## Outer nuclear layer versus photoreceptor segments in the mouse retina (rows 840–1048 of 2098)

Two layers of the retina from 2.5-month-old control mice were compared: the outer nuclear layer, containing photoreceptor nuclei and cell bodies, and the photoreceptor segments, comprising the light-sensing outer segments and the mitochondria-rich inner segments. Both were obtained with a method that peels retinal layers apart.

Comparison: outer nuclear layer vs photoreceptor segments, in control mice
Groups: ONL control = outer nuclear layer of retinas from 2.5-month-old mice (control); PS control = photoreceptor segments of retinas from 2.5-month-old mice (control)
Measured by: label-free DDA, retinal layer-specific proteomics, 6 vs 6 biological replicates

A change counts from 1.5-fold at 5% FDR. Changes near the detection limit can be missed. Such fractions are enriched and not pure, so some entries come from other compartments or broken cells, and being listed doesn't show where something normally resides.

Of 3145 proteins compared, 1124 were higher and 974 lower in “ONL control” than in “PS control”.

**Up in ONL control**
Nxf1 – Nuclear RNA export factor 1  5.9-fold, 6/6 agree, q=3e-08
Snw1 – SNW domain-containing protein 1  5.9-fold, 6/6 agree, q=1e-06
Hnrnpl – Heterogeneous nuclear ribonucleoprotein L  5.8-fold, 6/6 agree, q=3e-07
Hmgb2 – High mobility group protein B2  5.8-fold, 6/6 agree, q=3e-07
Nrcam – Neuronal cell adhesion molecule  5.8-fold, 6/6 agree, q=9e-08
Ilf3 – Interleukin enhancer-binding factor 3  5.8-fold, 6/6 agree, q=2e-07
Sv2a – Synaptic vesicle glycoprotein 2A  5.8-fold, 6/6 agree, q=0.01
Sp4 – Transcription factor Sp4  5.8-fold, 6/6 agree, q=2e-06
Hnrnph2 – Heterogeneous nuclear ribonucleoprotein H2  5.7-fold, 6/6 agree, q=7e-07
Marcks – Myristoylated alanine-rich C-kinase substrate  5.7-fold, 6/6 agree, q=1e-06
Hnrnpm – Heterogeneous nuclear ribonucleoprotein M  5.7-fold, 6/6 agree, q=2e-07
Thoc2 – THO complex subunit 2  5.7-fold, 6/6 agree, q=5e-08
Hnrnpll – Heterogeneous nuclear ribonucleoprotein L-like  5.6-fold, 6/6 agree, q=2e-05
Znf512 – Zinc finger protein 512  5.6-fold, 6/6 agree, q=8e-09
Dnmt1 – DNA (cytosine-5)-methyltransferase 1  5.6-fold, 6/6 agree, q=2e-07
Znf207 – BUB3-interacting and GLEBS motif-containing protein ZNF207  5.6-fold, 6/6 agree, q=6e-05
Ilf2 – Interleukin enhancer-binding factor 2  5.6-fold, 6/6 agree, q=4e-07
Tasp1 – Threonine aspartase 1  5.6-fold, 6/6 agree, q=0.0009
Znf143 – Zinc finger protein 143  5.6-fold, 6/6 agree, q=3e-07
Gatad2a – Transcriptional repressor p66 alpha  5.5-fold, 6/6 agree, q=2e-07
Cxadr – Coxsackievirus and adenovirus receptor homolog  5.5-fold, 6/6 agree, q=6e-06
Alb – Albumin  5.5-fold, 6/6 agree, q=2e-08
Msh6 – DNA mismatch repair protein Msh6  5.5-fold, 6/6 agree, q=0.0001
Ubtf – Nucleolar transcription factor 1  5.5-fold, 6/6 agree, q=3e-08
Glul – Glutamine synthetase  5.5-fold, 6/6 agree, q=2e-07
Tial1 – Nucleolysin TIAR  5.5-fold, 6/6 agree, q=6e-07
Lsamp – Limbic system-associated membrane protein  5.5-fold, 6/6 agree, q=6e-06
Ebp – 3-beta-hydroxysteroid-Delta(8),Delta(7)-isomerase  5.5-fold, 6/6 agree, q=0.0001
Cbx8 – Chromobox protein homolog 8  5.5-fold, 6/6 agree, q=2e-07
Zcchc8 – Zinc finger CCHC domain-containing protein 8  5.5-fold, 6/6 agree, q=3e-06
Api5 – Apoptosis inhibitor 5  5.5-fold, 6/6 agree, q=5e-07
Vat1l – Synaptic vesicle membrane protein VAT-1 homolog-like  5.4-fold, 6/6 agree, q=2e-07
Vim – Vimentin  5.4-fold, 6/6 agree, q=1e-05
Snrnp40 – U5 small nuclear ribonucleoprotein 40 kDa protein  5.4-fold, 6/6 agree, q=9e-08
Puf60 – Poly(U)-binding-splicing factor PUF60  5.4-fold, 6/6 agree, q=2e-07
Sipa1l3 – Signal-induced proliferation-associated 1-like protein 3  5.4-fold, 6/6 agree, q=7e-05
Ctnnd1 – Catenin delta-1  5.4-fold, 6/6 agree, q=3e-06
Tdg – G/T mismatch-specific thymine DNA glycosylase  5.4-fold, 6/6 agree, q=1e-05
Mfn2 – Mitofusin-2  5.4-fold, 6/6 agree, q=3e-07
Anp32b – Acidic leucine-rich nuclear phosphoprotein 32 family member B  5.4-fold, 6/6 agree, q=1e-05
C2cd2l – Phospholipid transfer protein C2CD2L  5.4-fold, 6/6 agree, q=4e-08
Thyn1 – Thymocyte nuclear protein 1  5.4-fold, 6/6 agree, q=5e-06
Snx5 – Sorting nexin-5  5.3-fold, 6/6 agree, q=1e-05
Tmcc1 – Transmembrane and coiled-coil domains protein 1  5.3-fold, 6/6 agree, q=3e-05
Mef2d – Myocyte-specific enhancer factor 2D  5.3-fold, 6/6 agree, q=3e-07
Zc3h18 – Zinc finger CCCH domain-containing protein 18  5.3-fold, 6/6 agree, q=0.0007
Cnp – 2',3'-cyclic-nucleotide 3'-phosphodiesterase  5.3-fold, 6/6 agree, q=0.0002
Brd2 – Bromodomain-containing protein 2  5.3-fold, 6/6 agree, q=0.0001
H2ac21 – Histone H2A type 2-B  5.3-fold, 6/6 agree, q=3e-05
Sfxn5 – Sideroflexin-5  5.3-fold, 6/6 agree, q=3e-07
Myef2 – Myelin expression factor 2  5.3-fold, 6/6 agree, q=3e-07
Cds2 – Phosphatidate cytidylyltransferase 2  5.2-fold, 6/6 agree, q=2e-07
Rbmx2 – RNA-binding motif protein, X-linked 2  5.2-fold, 5/5 agree, q=1e-06
Aqp4 – Aquaporin-4  5.2-fold, 6/6 agree, q=0.0002
Fto – Alpha-ketoglutarate-dependent dioxygenase FTO  5.2-fold, 6/6 agree, q=2e-06
Hmgb1 – High mobility group protein B1  5.2-fold, 6/6 agree, q=3e-07
IntS13 – Integrator complex subunit 13  5.2-fold, 6/6 agree, q=1e-06
Ncoa5 – Nuclear receptor coactivator 5  5.2-fold, 6/6 agree, q=2e-07
Sigmar1 – Sigma non-opioid intracellular receptor 1  5.2-fold, 6/6 agree, q=5e-06
Nelfe – Negative elongation factor E  5.1-fold, 6/6 agree, q=3e-05
Fip1l1 – Pre-mRNA 3'-end-processing factor FIP1  5.1-fold, 6/6 agree, q=0.0001
Alyref – THO complex subunit 4  5.1-fold, 6/6 agree, q=1e-07
Epb41 – Protein 4.1  5.1-fold, 6/6 agree, q=6e-08
Atp2b4 – Plasma membrane calcium-transporting ATPase 4  5.1-fold, 6/6 agree, q=6e-06
Slc6a1 – Sodium- and chloride-dependent GABA transporter 1  5.1-fold, 6/6 agree, q=7e-07
Ppp1r10 – Serine/threonine-protein phosphatase 1 regulatory subunit 10  5.1-fold, 6/6 agree, q=0.0004
Erh – Enhancer of rudimentary homolog  5.1-fold, 6/6 agree, q=2e-06
Czib – CXXC motif containing zinc binding protein  5.1-fold, 6/6 agree, q=3e-08
Epb41l5 – Band 4.1-like protein 5  5-fold, 6/6 agree, q=9e-06
Cutc – Copper homeostasis protein cutC homolog  5-fold, 6/6 agree, q=5e-06
Engase – Cytosolic endo-beta-N-acetylglucosaminidase  5-fold, 6/6 agree, q=2e-05
Rbm15 – RNA-binding protein 15  5-fold, 6/6 agree, q=0.0001
Snu13 – NHP2-like protein 1  5-fold, 6/6 agree, q=0.0006
Ssu72 – RNA polymerase II subunit A C-terminal domain phosphatase SSU72  5-fold, 6/6 agree, q=3e-06
Hnrnpk – Heterogeneous nuclear ribonucleoprotein K  5-fold, 6/6 agree, q=5e-08
Rsl1d1 – Ribosomal L1 domain-containing protein 1  5-fold, 6/6 agree, q=3e-08
Kiaa0513 – Uncharacterized protein KIAA0513  4.9-fold, 6/6 agree, q=8e-05
Cdc5l – Cell division cycle 5-like protein  4.9-fold, 6/6 agree, q=3e-05
Tardbp – TAR DNA-binding protein 43  4.9-fold, 6/6 agree, q=7e-08
Ppm1g – Protein phosphatase 1G  4.9-fold, 6/6 agree, q=3e-07
Ddx18 – ATP-dependent RNA helicase DDX18  4.9-fold, 6/6 agree, q=8e-08
Ddah2 – Putative hydrolase DDAH2  4.9-fold, 6/6 agree, q=3e-07
Jam2 – Junctional adhesion molecule B  4.9-fold, 6/6 agree, q=2e-05
Fbxo22 – F-box only protein 22  4.9-fold, 6/6 agree, q=0.0006
Rnaseh2b – Ribonuclease H2 subunit B  4.8-fold, 6/6 agree, q=0.0001
Rpa2 – Replication protein A 32 kDa subunit  4.8-fold, 6/6 agree, q=3e-07
Nhp2 – H/ACA ribonucleoprotein complex subunit 2  4.8-fold, 6/6 agree, q=3e-05
Ncald – Neurocalcin-delta  4.8-fold, 6/6 agree, q=2e-05
Exosc10 – Exosome complex component 10  4.8-fold, 6/6 agree, q=1e-05
Dnttip2 – Deoxynucleotidyltransferase terminal-interacting protein 2  4.8-fold, 6/6 agree, q=4e-07
Gabpb1 – GA-binding protein subunit beta-1  4.8-fold, 6/6 agree, q=2e-05
Pold3 – DNA polymerase delta subunit 3  4.8-fold, 6/6 agree, q=3e-05
Gys1 – Glycogen [starch] synthase, muscle  4.8-fold, 6/6 agree, q=3e-07
Brf1 – Transcription factor IIIB 90 kDa subunit  4.7-fold, 6/6 agree, q=2e-05
Cpsf2 – Cleavage and polyadenylation specificity factor subunit 2  4.7-fold, 6/6 agree, q=0.002
Ranbp2 – E3 SUMO-protein ligase RanBP2  4.7-fold, 6/6 agree, q=1e-07
Samd11 – Sterile alpha motif domain-containing protein 11  4.7-fold, 6/6 agree, q=1e-08
Ccnt1 – Cyclin-T1  4.7-fold, 6/6 agree, q=4e-06
Ctnnb1 – Catenin beta-1  4.7-fold, 6/6 agree, q=1e-06
Rras – Ras-related protein R-Ras  4.7-fold, 6/6 agree, q=5e-06
Prpf8 – Pre-mRNA-processing-splicing factor 8  4.7-fold, 6/6 agree, q=3e-08
Enpp5 – Ectonucleotide pyrophosphatase/phosphodiesterase family member 5  4.6-fold, 6/6 agree, q=9e-07
Map6 – Microtubule-associated protein 6  4.6-fold, 6/6 agree, q=5e-07
Flot1 – Flotillin-1  4.6-fold, 6/6 agree, q=0.0002

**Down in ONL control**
Eif3l – Eukaryotic translation initiation factor 3 subunit L  4.2-fold, 6/6 agree, q=1e-05
Oxct1 – Succinyl-CoA:3-ketoacid coenzyme A transferase 1, mitochondrial  4.2-fold, 6/6 agree, q=2e-10
Wars2 – Tryptophan--tRNA ligase, mitochondrial  4.2-fold, 6/6 agree, q=1e-06
Mrpl37 – Large ribosomal subunit protein mL37  4.2-fold, 3/3 agree, q=0.0003
Cfap36 – Cilia- and flagella-associated protein 36  4.2-fold, 6/6 agree, q=0.0005
Tagln2 – Transgelin-2  4.2-fold, 6/6 agree, q=0.008
Nt5c3a – Cytosolic 5'-nucleotidase 3A  4.2-fold, 6/6 agree, q=9e-08
Bzw1 – eIF5-mimic protein 2  4.1-fold, 6/6 agree, q=2e-05
Abcb10 – ATP-binding cassette sub-family B member 10, mitochondrial  4.1-fold, 5/5 agree, q=3e-07
Mcee – Methylmalonyl-CoA epimerase, mitochondrial  4.1-fold, 5/5 agree, q=9e-05
Pum1 – Pumilio homolog 1  4.1-fold, 6/6 agree, q=6e-06
C1qbp – Complement component 1 Q subcomponent-binding protein, mitochondrial  4.1-fold, 6/6 agree, q=3e-09
Etfdh – Electron transfer flavoprotein-ubiquinone oxidoreductase, mitochondrial  4.1-fold, 6/6 agree, q=1e-08
Hdhd3 – Haloacid dehalogenase-like hydrolase domain-containing protein 3  4.1-fold, 6/6 agree, q=7e-07
Trap1 – Heat shock protein 75 kDa, mitochondrial  4-fold, 6/6 agree, q=2e-09
Pmpcb – Mitochondrial-processing peptidase subunit beta  4-fold, 6/6 agree, q=1e-06
Fech – Ferrochelatase, mitochondrial  4-fold, 3/3 agree, q=4e-05
Pdcd6ip – Programmed cell death 6-interacting protein  4-fold, 4/5 agree, q=0.009
Vps16 – Vacuolar protein sorting-associated protein 16 homolog  4-fold, 6/6 agree, q=1e-05
Ptp4a2 – Protein tyrosine phosphatase type IVA 2  4-fold, 3/3 agree, q=5e-05
Cyfip2 – Cytoplasmic FMR1-interacting protein 2  3.9-fold, 6/6 agree, q=4e-05
Mrpl3 – Large ribosomal subunit protein uL3m  3.9-fold, 3/3 agree, q=7e-05
Nnt – NAD(P) transhydrogenase, mitochondrial  3.9-fold, 5/5 agree, q=8e-05
Prdx5 – Peroxiredoxin-5, mitochondrial  3.9-fold, 6/6 agree, q=5e-06
Mfge8 – Lactadherin  3.9-fold, 6/6 agree, q=6e-08
Uqcrh – Cytochrome b-c1 complex subunit 6, mitochondrial  3.9-fold, 2/2 agree, q=0.02
Mgarp – Protein MGARP  3.9-fold, 6/6 agree, q=1e-09
Lsm8 – U6 snRNA-associated Sm-like protein LSm8  3.9-fold, 6/6 agree, q=5e-07
Abhd10 – Palmitoyl-protein thioesterase ABHD10, mitochondrial  3.9-fold, 6/6 agree, q=5e-07
Dpp9 – Dipeptidyl peptidase 9  3.8-fold, 6/6 agree, q=3e-06
Cyfip1 – Cytoplasmic FMR1-interacting protein 1  3.8-fold, 4/4 agree, q=0.0005
Dnajc7 – DnaJ homolog subfamily C member 7  3.8-fold, 6/6 agree, q=7e-06
Golga3 – Golgin subfamily A member 3  3.8-fold, 6/6 agree, q=2e-05
Ndufa11 – NADH dehydrogenase [ubiquinone] 1 alpha subcomplex subunit 11  3.8-fold, 6/6 agree, q=7e-08
Hspa14 – Heat shock 70 kDa protein 14  3.8-fold, 6/6 agree, q=5e-07
Vps37a – Vacuolar protein sorting-associated protein 37A  3.7-fold, 6/6 agree, q=4e-05
Iars2 – Isoleucine--tRNA ligase, mitochondrial  3.7-fold, 6/6 agree, q=1e-09
Atad1 – Outer mitochondrial transmembrane helix translocase  3.7-fold, 6/6 agree, q=4e-08
Cep41 – Centrosomal protein of 41 kDa  3.7-fold, 2/2 agree, q=0.0001
Aco2 – Aconitate hydratase, mitochondrial  3.7-fold, 6/6 agree, q=6e-11
Cox6b1 – Cytochrome c oxidase subunit 6B1  3.7-fold, 6/6 agree, q=1e-08
Amacr – Alpha-methylacyl-CoA racemase  3.7-fold, 6/6 agree, q=3e-07
Rp1 – Oxygen-regulated protein 1  3.7-fold, 6/6 agree, q=2e-09
Hspe1 – 10 kDa heat shock protein, mitochondrial  3.7-fold, 6/6 agree, q=4e-08
Mtx1 – Metaxin-1  3.7-fold, 4/4 agree, q=0.005
Mtarc2 – Mitochondrial amidoxime reducing component 2  3.7-fold, 6/6 agree, q=3e-10
Mtfr1l – Mitochondrial fission regulator 1-like  3.7-fold, 6/6 agree, q=7e-08
Setd3 – Actin-histidine N-methyltransferase  3.7-fold, 6/6 agree, q=7e-05
Shmt2 – Serine hydroxymethyltransferase, mitochondrial  3.7-fold, 6/6 agree, q=9e-07
Tbcb – Tubulin-folding cofactor B  3.6-fold, 6/6 agree, q=9e-07
Hint3 – Adenosine 5'-monophosphoramidase HINT3  3.6-fold, 4/4 agree, q=2e-05
Dnm2 – Dynamin-2  3.6-fold, 6/6 agree, q=8e-07
Mtch1 – Mitochondrial carrier homolog 1  3.6-fold, 6/6 agree, q=3e-05
Oat – Ornithine aminotransferase, mitochondrial  3.6-fold, 6/6 agree, q=4e-09
Rmnd1 – Required for meiotic nuclear division protein 1 homolog  3.6-fold, 6/6 agree, q=0.0001
Ndufb11 – NADH dehydrogenase [ubiquinone] 1 beta subcomplex subunit 11, mitochondrial  3.6-fold, 6/6 agree, q=0.0004
Acadsb – Short/branched chain specific acyl-CoA dehydrogenase, mitochondrial  3.5-fold, 6/6 agree, q=5e-07
Nme3 – Nucleoside diphosphate kinase 3  3.5-fold, 6/6 agree, q=5e-09
B9d2 – B9 domain-containing protein 2  3.5-fold, 6/6 agree, q=2e-06
Rps28 – Small ribosomal subunit protein eS28  3.5-fold, 6/6 agree, q=4e-07
Emc8 – ER membrane protein complex subunit 8  3.5-fold, 6/6 agree, q=3e-08
Nfu1 – NFU1 iron-sulfur cluster scaffold homolog, mitochondrial  3.5-fold, 6/6 agree, q=2e-06
Guca1b – Guanylyl cyclase-activating protein 2  3.5-fold, 6/6 agree, q=5e-05
Fam162a – Protein FAM162A  3.5-fold, 6/6 agree, q=0.0003
Acot9 – Acyl-coenzyme A thioesterase 9, mitochondrial  3.5-fold, 3/3 agree, q=0.001
Eif5b – Eukaryotic translation initiation factor 5B  3.5-fold, 6/6 agree, q=7e-08
Ift22 – Intraflagellar transport protein 22 homolog  3.5-fold, 6/6 agree, q=6e-07
Hsd17b10 – 3-hydroxyacyl-CoA dehydrogenase type-2  3.4-fold, 6/6 agree, q=4e-08
Sarm1 – NAD(+) hydrolase SARM1  3.4-fold, 6/6 agree, q=5e-07
Lrp1 – Prolow-density lipoprotein receptor-related protein 1  3.4-fold, 6/6 agree, q=7e-09
Dnajc24 – DnaJ homolog subfamily C member 24  3.4-fold, 5/5 agree, q=3e-06
Eif3f – Eukaryotic translation initiation factor 3 subunit F  3.4-fold, 6/6 agree, q=4e-08
Bphl – Serine hydrolase BPHL  3.4-fold, 6/6 agree, q=3e-07
Hadh – Hydroxyacyl-coenzyme A dehydrogenase, mitochondrial  3.4-fold, 6/6 agree, q=0.0005
Clic4 – Chloride intracellular channel protein 4  3.4-fold, 6/6 agree, q=1e-06
Ift25 – Intraflagellar transport protein 25 homolog  3.4-fold, 6/6 agree, q=7e-05
Tollip – Toll-interacting protein  3.4-fold, 6/6 agree, q=0.0005
Cnot1 – CCR4-NOT transcription complex subunit 1  3.3-fold, 6/6 agree, q=1e-08
Rpgrip1 – X-linked retinitis pigmentosa GTPase regulator-interacting protein 1  3.3-fold, 6/6 agree, q=2e-07
Echs1 – Enoyl-CoA hydratase, mitochondrial  3.3-fold, 6/6 agree, q=5e-09
Acot13 – Acyl-coenzyme A thioesterase 13  3.3-fold, 6/6 agree, q=7e-07
Pdhb – Pyruvate dehydrogenase E1 component subunit beta, mitochondrial  3.3-fold, 6/6 agree, q=1e-07
Dhx29 – ATP-dependent RNA helicase DHX29  3.3-fold, 6/6 agree, q=1e-06
Ccdc127 – Coiled-coil domain-containing protein 127  3.3-fold, 3/3 agree, q=0.002
Stt3a – Dolichyl-diphosphooligosaccharide--protein glycosyltransferase subunit STT3A  3.3-fold, 6/6 agree, q=0.0006
Sympk – Symplekin  3.3-fold, 6/6 agree, q=4e-07
Ndufa10 – NADH dehydrogenase [ubiquinone] 1 alpha subcomplex subunit 10, mitochondrial  3.3-fold, 6/6 agree, q=5e-08
Psmc5 – 26S proteasome regulatory subunit 8  3.2-fold, 6/6 agree, q=5e-07
Cspg5 – Chondroitin sulfate proteoglycan 5  3.2-fold, 6/6 agree, q=6e-07
Kcnj13 – Inward rectifier potassium channel 13  3.2-fold, 6/6 agree, q=4e-07
Tmem231 – Transmembrane protein 231  3.2-fold, 6/6 agree, q=0.0004
Slc25a23 – Mitochondrial adenyl nucleotide antiporter SLC25A23  3.2-fold, 6/6 agree, q=8e-07
Glb1l2 – Beta-galactosidase-1-like protein 2  3.2-fold, 6/6 agree, q=8e-06
Rab5b – Ras-related protein Rab-5B  3.2-fold, 6/6 agree, q=4e-05
Pabpc1 – Polyadenylate-binding protein 1  3.2-fold, 6/6 agree, q=2e-08
Ttr – Transthyretin  3.2-fold, 6/6 agree, q=1e-05
Nudt9 – ADP-ribose pyrophosphatase, mitochondrial  3.2-fold, 6/6 agree, q=9e-07
Ptrh2 – Peptidyl-tRNA hydrolase 2, mitochondrial  3.1-fold, 6/6 agree, q=5e-05
Kyat3 – Kynurenine--oxoglutarate transaminase 3  3.1-fold, 6/6 agree, q=3e-07
Sec16a – Protein transport protein Sec16A  3.1-fold, 5/5 agree, q=0.0001
Armc1 – Armadillo repeat-containing protein 1  3.1-fold, 6/6 agree, q=0.009
Fabp12 – Fatty acid-binding protein 12  3.1-fold, 3/3 agree, q=0.002
Atxn2l – Ataxin-2-like protein  3.1-fold, 6/6 agree, q=7e-06
Gkap1 – G kinase-anchoring protein 1  3.1-fold, 6/6 agree, q=1e-05
Arl3 – ADP-ribosylation factor-like protein 3  3.1-fold, 6/6 agree, q=6e-07